# RPSA – Small ribosomal subunit protein uS2, Ovis aries

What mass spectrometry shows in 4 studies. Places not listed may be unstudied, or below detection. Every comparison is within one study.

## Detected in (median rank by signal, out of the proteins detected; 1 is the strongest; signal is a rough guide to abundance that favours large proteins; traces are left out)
- lymphatic muscle cells	#150 of 770 (1 study)
- liver	#390 of 4100 (2 studies, 340 to 450)

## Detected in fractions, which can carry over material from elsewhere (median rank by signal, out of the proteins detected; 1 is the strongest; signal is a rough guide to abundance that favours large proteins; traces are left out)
- amniotic epithelial cells, microvesicle-depleted culture medium	#260 of 2100 (1 study)
- amniotic epithelial cells, culture medium	#310 of 2400 (1 study)